# RCJMB04_13l7, Protein disulfide-isomerase A4, Gallus gallus

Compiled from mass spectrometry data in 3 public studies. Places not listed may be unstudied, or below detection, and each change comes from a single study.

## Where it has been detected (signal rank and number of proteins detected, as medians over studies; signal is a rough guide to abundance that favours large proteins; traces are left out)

- chondrogenic micromass culture — no. 260 of 5900 (1 study)
- breast muscle — no. 700 of 1300 (1 study)
- embryonic fibroblasts — no. 1100 of 2300 (1 study)

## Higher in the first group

- day 15 vs day 1 of chondrogenic culture, in chondrogenic micromass cultures from chicken embryonic limb bud chondroprogenitor cells: 2.8-fold (n=3)
- day 6 vs day 1 of chondrogenic culture, in chondrogenic micromass cultures from chicken embryonic limb bud chondroprogenitor cells: 2.5-fold (n=3)